**UCHL3, Ubiquitin carboxyl-terminal hydrolase, Chlorocebus sabaeus**

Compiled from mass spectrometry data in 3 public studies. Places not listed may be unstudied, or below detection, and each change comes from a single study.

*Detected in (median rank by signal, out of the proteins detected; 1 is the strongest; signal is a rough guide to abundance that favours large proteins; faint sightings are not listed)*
COS-7 cells | no. 1800 of 7900 (1 study)
Vero E6 cells | no. 2100 of 6100 (1 study)
Vero E6 cells (Chlorocebus sabaeus with Severe acute respiratory syndrome coronavirus 2) | no. 2000 of 5300 (2 studies, 1800 to 2200)